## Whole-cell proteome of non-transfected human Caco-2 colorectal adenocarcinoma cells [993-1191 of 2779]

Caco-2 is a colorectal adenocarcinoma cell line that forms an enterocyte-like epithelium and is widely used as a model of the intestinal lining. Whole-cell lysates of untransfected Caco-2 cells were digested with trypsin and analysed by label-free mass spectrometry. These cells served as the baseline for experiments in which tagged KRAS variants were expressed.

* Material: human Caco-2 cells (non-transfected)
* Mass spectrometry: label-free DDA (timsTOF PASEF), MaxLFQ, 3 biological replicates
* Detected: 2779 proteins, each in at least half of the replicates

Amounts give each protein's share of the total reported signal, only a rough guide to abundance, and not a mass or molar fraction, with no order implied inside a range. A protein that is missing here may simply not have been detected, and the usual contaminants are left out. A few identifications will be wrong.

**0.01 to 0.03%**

| Gene | Description |
| --- | --- |
| AAMP | Angio-associated migratory cell protein |
| ABCC5 | ATP-binding cassette sub-family C member 5 |
| ABCF2 | ATP-binding cassette sub-family F member 2 |
| ACADVL | Very long-chain specific acyl-CoA dehydrogenase, mitochondrial |
| ACIN1 | Apoptotic chromatin condensation inducer in the nucleus |
| ACO1 | Cytoplasmic aconitate hydratase |
| ACSL5 | Long-chain-fatty-acid--CoA ligase 5 |
| ADK | Adenosine kinase |
| AGK | Acylglycerol kinase, mitochondrial |
| AHNAK | Neuroblast differentiation-associated protein AHNAK |
| AK1 | Adenylate kinase isoenzyme 1 |
| AK2 | Adenylate kinase 2, mitochondrial |
| AKR1B1 | Aldo-keto reductase family 1 member B1 |
| ANXA1 | Annexin A1 |
| ANXA6 | Annexin A6 |
| AP1B1 | AP-1 complex subunit beta-1 |
| AP1M1 | AP-1 complex subunit mu-1 |
| AP1M2 | AP-1 complex subunit mu-2 |
| AP3D1 | AP-3 complex subunit delta-1 |
| ARFIP1 | Arfaptin-1 |
| ARPC2 | Actin-related protein 2/3 complex subunit 2 |
| ASCC3 | Activating signal cointegrator 1 complex subunit 3 |
| ATP6V1A | V-type proton ATPase catalytic subunit A |
| BRD10 | Uncharacterized bromodomain-containing protein 10 |
| CCDC12 | Coiled-coil domain-containing protein 12 |
| CEP152 | Centrosomal protein of 152 kDa |
| CHTOP | Chromatin target of PRMT1 protein |
| CIAPIN1 | Anamorsin |
| CLIC4 | Chloride intracellular channel protein 4 |
| CLPTM1 | Putative lipid scramblase CLPTM1 |
| COG7 | Conserved oligomeric Golgi complex subunit 7 |
| COPS6 | COP9 signalosome complex subunit 6 |
| COTL1 | Coactosin-like protein |
| CPVL | Probable serine carboxypeptidase CPVL |
| CSNK2A2 | Casein kinase II subunit alpha' |
| CTBP1 | C-terminal-binding protein 1 |
| CTSA | Lysosomal protective protein |
| DAZAP1 | DAZ-associated protein 1 |
| DCDC2 | Doublecortin domain-containing protein 2 |
| DDX19A/DDX19B | ATP-dependent RNA helicase DDX19A |
| DDX23 | Probable ATP-dependent RNA helicase DDX23 |
| DDX52 | Probable ATP-dependent RNA helicase DDX52 |
| DNAJB12 | DnaJ homolog subfamily B member 12 |
| DNAJC10 | DnaJ homolog subfamily C member 10 |
| DPYSL3 | Dihydropyrimidinase-related protein 3 |
| DRG1 | Developmentally-regulated GTP-binding protein 1 |
| EIF3J | Eukaryotic translation initiation factor 3 subunit J |
| EMG1 | Ribosomal RNA small subunit methyltransferase NEP1 |
| EPCAM | Epithelial cell adhesion molecule |
| ERGIC1 | Endoplasmic reticulum-Golgi intermediate compartment protein 1 |
| FERMT2 | Fermitin family homolog 2 |
| FKBP11 | Peptidyl-prolyl cis-trans isomerase FKBP11 |
| FLNC | Filamin-C |
| FLOT1 | Flotillin-1 |
| FN1 | Fibronectin |
| GALNT1 | Polypeptide N-acetylgalactosaminyltransferase 1 |
| GBF1 | Golgi-specific brefeldin A-resistance guanine nucleotide exchange factor 1 |
| GLMN | Glomulin |
| GNPDA1 | Glucosamine-6-phosphate deaminase 1 |
| GOSR1 | Golgi SNAP receptor complex member 1 |
| GPC3 | Glypican-3 |
| GRSF1 | G-rich sequence factor 1 |
| GTF2F2 | General transcription factor IIF subunit 2 |
| GTPBP4 | GTP-binding protein 4 |
| HACD3 | Very-long-chain (3R)-3-hydroxyacyl-CoA dehydratase 3 |
| HADHA | Trifunctional enzyme subunit alpha, mitochondrial |
| HELLS | Lymphoid-specific helicase |
| HEXB | Beta-hexosaminidase subunit beta |
| HMGB3 | High mobility group protein B3 |
| HMGN2 | Non-histone chromosomal protein HMG-17 |
| HMOX2 | Heme oxygenase 2 |
| HNMT | Histamine N-methyltransferase |
| HNRNPR | Heterogeneous nuclear ribonucleoprotein R |
| IKBIP | Inhibitor of nuclear factor kappa-B kinase-interacting protein |
| IST1 | IST1 homolog |
| LMNB2 | Lamin-B2 |
| LPP | Lipoma-preferred partner |
| LSM14A | Protein LSM14 homolog A |
| LYPLA1 | Acyl-protein thioesterase 1 |
| MAT2B | Methionine adenosyltransferase 2 subunit beta |
| MDN1 | Midasin |
| MIF | Macrophage migration inhibitory factor |
| MRPL44 | Large ribosomal subunit protein mL44 |
| MRPS27 | Small ribosomal subunit protein mS27 |
| MTA3 | Metastasis-associated protein MTA3 |
| MTHFD2 | Bifunctional methylenetetrahydrofolate dehydrogenase/cyclohydrolase, mitochondrial |
| NADK2 | NAD kinase 2, mitochondrial |
| NAP1L4 | Nucleosome assembly protein 1-like 4 |
| NAXE | NAD(P)H-hydrate epimerase |
| NCOA5 | Nuclear receptor coactivator 5 |
| NDUFV1 | NADH dehydrogenase [ubiquinone] flavoprotein 1, mitochondrial |
| NELFB | Negative elongation factor B |
| NIBAN2 | Protein Niban 2 |
| NMD3 | 60S ribosomal export protein NMD3 |
| NOSIP | Nitric oxide synthase-interacting protein |
| NUMA1 | Nuclear mitotic apparatus protein 1 |
| NUP210 | Nuclear pore membrane glycoprotein 210 |
| NUP43 | Nucleoporin Nup43 |
| OGDH | 2-oxoglutarate dehydrogenase complex component E1 |
| OGFR | Opioid growth factor receptor |
| P4HA1 | Prolyl 4-hydroxylase subunit alpha-1 |
| PABPC4 | Polyadenylate-binding protein 4 |
| PBRM1 | Protein polybromo-1 |
| PC | Pyruvate carboxylase, mitochondrial |
| PCID2 | PCI domain-containing protein 2 |
| PEPD | Xaa-Pro dipeptidase |
| PFKL | ATP-dependent 6-phosphofructokinase, liver type |
| PGAM5 | Serine/threonine-protein phosphatase PGAM5, mitochondrial |
| PGM3 | Phosphoacetylglucosamine mutase |
| PIN4 | Peptidyl-prolyl cis-trans isomerase NIMA-interacting 4 |
| PKP3 | Plakophilin-3 |
| PMPCB | Mitochondrial-processing peptidase subunit beta |
| POGLUT3 | Protein O-glucosyltransferase 3 |
| POLE3 | DNA polymerase epsilon subunit 3 |
| PPFIA1 | Liprin-alpha-1 |
| PPFIBP1 | Liprin-beta-1 |
| PPIB | Peptidyl-prolyl cis-trans isomerase B |
| PPP1R12A | Protein phosphatase 1 regulatory subunit 12A |
| PRKAR2A | cAMP-dependent protein kinase type II-alpha regulatory subunit |
| PRKCI | Protein kinase C iota type |
| PRMT5 | Protein arginine N-methyltransferase 5 |
| PRPF8 | Pre-mRNA-processing-splicing factor 8 |
| PSMB6 | Proteasome subunit beta type-6 |
| PSMD13 | 26S proteasome non-ATPase regulatory subunit 13 |
| PSMF1 | Proteasome inhibitor PI31 subunit |
| PTGES2 | Prostaglandin E synthase 2 |
| PTPN1 | Tyrosine-protein phosphatase non-receptor type 1 |
| PYCR1 | Pyrroline-5-carboxylate reductase 1, mitochondrial |
| QPCTL | Glutaminyl-peptide cyclotransferase-like protein |
| RAB10 | Ras-related protein Rab-10 |
| RAB14 | Ras-related protein Rab-14 |
| RAB6A/RAB6B | Ras-related protein Rab-6A |
| RANGAP1 | Ran GTPase-activating protein 1 |
| RBMX/RBMXL1 | RNA-binding motif protein, X chromosome |
| RCN1 | Reticulocalbin-1 |
| RCOR1 | REST corepressor 1 |
| RECQL | ATP-dependent DNA helicase Q1 |
| RIF1 | Telomere-associated protein RIF1 |
| ROCK1 | Rho-associated protein kinase 1 |
| RPA2 | Replication protein A 32 kDa subunit |
| RPL36AL | Ribosomal protein eL42-like |
| RPS23 | Small ribosomal subunit protein uS12 |
| RRM1 | Ribonucleoside-diphosphate reductase large subunit |
| S100A13 | Protein S100-A13 |
| SACM1L | Phosphatidylinositol-3-phosphatase SAC1 |
| SAFB | Scaffold attachment factor B1 |
| SAMHD1 | Deoxynucleoside triphosphate triphosphohydrolase SAMHD1 |
| SCFD1 | Sec1 family domain-containing protein 1 |
| SDAD1 | Protein SDA1 homolog |
| SDF2 | Stromal cell-derived factor 2 |
| SEC23IP | SEC23-interacting protein |
| SEC24C | Protein transport protein Sec24C |
| SEPTIN8 | Septin-8 |
| SEPTIN9 | Septin-9 |
| SERPINB1 | Leukocyte elastase inhibitor |
| SERPINB6 | Serpin B6 |
| SF3B1 | Splicing factor 3B subunit 1 |
| SH3BGRL3 | SH3 domain-binding glutamic acid-rich-like protein 3 |
| SH3GLB1 | Endophilin-B1 |
| SMARCA5 | SWI/SNF-related matrix-associated actin-dependent regulator of chromatin subfamily A member 5 |
| SMARCC1 | SWI/SNF complex subunit SMARCC1 |
| SMC2 | Structural maintenance of chromosomes protein 2 |
| SMC4 | Structural maintenance of chromosomes protein 4 |
| SNRNP70 | U1 small nuclear ribonucleoprotein 70 kDa |
| SNTB2 | Beta-2-syntrophin |
| SNX17 | Sorting nexin-17 |
| SORT1 | Sortilin |
| SPAG9 | C-Jun-amino-terminal kinase-interacting protein 4 |
| SRC | Proto-oncogene tyrosine-protein kinase Src |
| SRP9 | Signal recognition particle 9 kDa protein |
| SRRM1 | Serine/arginine repetitive matrix protein 1 |
| SSBP1 | Single-stranded DNA-binding protein, mitochondrial |
| STXBP2 | Syntaxin-binding protein 2 |
| SUPV3L1 | ATP-dependent RNA helicase SUPV3L1, mitochondrial |
| TBC1D4 | TBC1 domain family member 4 |
| TCOF1 | Treacle protein |
| TFG | Protein TFG |
| TFRC | Transferrin receptor protein 1 |
| THRAP3 | Thyroid hormone receptor-associated protein 3 |
| TMEM97 | Sigma intracellular receptor 2 |
| TMX1 | Thioredoxin-related transmembrane protein 1 |
| TRIM25 | E3 ubiquitin/ISG15 ligase TRIM25 |
| TRIP10 | Cdc42-interacting protein 4 |
| TRIP13 | Pachytene checkpoint protein 2 homolog |
| TSG101 | Tumor susceptibility gene 101 protein |
| TSN | Translin |
| TSR1 | Pre-rRNA-processing protein TSR1 homolog |
| U2AF2 | Splicing factor U2AF 65 kDa subunit |
| UBE2K | Ubiquitin-conjugating enzyme E2 K |
| UQCRQ | Cytochrome b-c1 complex subunit 8 |
| UTRN | Utrophin |
| VARS1 | Valine--tRNA ligase |
| VPS4A | Vacuolar protein sorting-associated protein 4A |
| WDFY1 | WD repeat and FYVE domain-containing protein 1 |
| XPO1 | Exportin-1 |
| YARS1 | Tyrosine--tRNA ligase, cytoplasmic |
| YARS2 | Tyrosine--tRNA ligase, mitochondrial |
| ZC3HAV1 | Zinc finger CCCH-type antiviral protein 1 |
| ZW10 | Centromere/kinetochore protein zw10 homolog |